Proteins from human SH-SY5Y cell extract captured by immobilized NEDD8 versus empty beads

NEDD8 is the closest relative of ubiquitin and is best known for activating cullin-RING ubiquitin ligases by being attached to cullins. Recombinant Strep-tagged NEDD8 was immobilized on beads and incubated with whole-cell extract from the human neuroblastoma line SH-SY5Y. Bound proteins were compared with those retained by empty beads using label-free mass spectrometry.

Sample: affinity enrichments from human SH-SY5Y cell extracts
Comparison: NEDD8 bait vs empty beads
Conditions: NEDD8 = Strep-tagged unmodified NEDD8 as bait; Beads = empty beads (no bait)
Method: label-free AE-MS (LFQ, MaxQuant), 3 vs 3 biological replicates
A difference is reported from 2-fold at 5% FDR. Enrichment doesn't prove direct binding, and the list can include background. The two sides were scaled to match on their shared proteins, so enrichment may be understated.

Of 862 proteins compared, 13 were enriched.

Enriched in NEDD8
NAE1 [Q13564]: 6400x, 3/3 agree; UBA3 [Q8TBC4]: 6200x, 3/3 agree; USP5 [P45974]: 570x, 3/3 agree; UCHL1 [P09936]: 80x, 3/3 agree; RPS27A/UBC [P62979]: 11x, 3/3 agree; HIP1 [O00291]: 6.7x, 3/3 agree; SQSTM1 [Q13501]: 3.9x, 3/3 agree.

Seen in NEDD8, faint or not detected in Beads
USP3 [Q9Y6I4]: 3/3 replicates; UCHL3 [P15374]: 3/3 replicates; HDAC6 [Q9UBN7]: 3/3 replicates; NUB1 [Q9Y5A7]: 3/3 replicates; KLHDC2 [Q9Y2U9]: 3/3 replicates; KLHDC10 [Q6PID8]: 3/3 replicates.

The NEDD8-activating enzyme subunits NAE1 and UBA3 lead the list, and NUB1, a known NEDD8-binding protein, was detected only with the bait. Several ubiquitin-binding deubiquitinases (USP5, UCHL1, UCHL3, USP3) and the ubiquitin-binding proteins HDAC6 and SQSTM1 are also enriched. This likely reflects the structural similarity of NEDD8 to ubiquitin.